Arabidopsis thaliana At5g47940 (40S ribosomal protein S27) [AT5G47940]

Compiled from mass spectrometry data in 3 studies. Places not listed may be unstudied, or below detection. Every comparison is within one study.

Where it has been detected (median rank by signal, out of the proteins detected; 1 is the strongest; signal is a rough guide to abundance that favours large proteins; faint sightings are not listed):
- whole plant | no. 6000 of 10000 (1 study)

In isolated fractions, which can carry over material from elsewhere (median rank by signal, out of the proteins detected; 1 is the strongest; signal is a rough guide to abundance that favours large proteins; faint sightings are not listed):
- cultured cells, clathrin-coated vesicles | no. 540 of 3400 (1 study)

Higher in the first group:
- Arabidopsis thaliana plants; nitrogen starvation vs control with nitrogen, in atg5 knockout: 2× (n=4)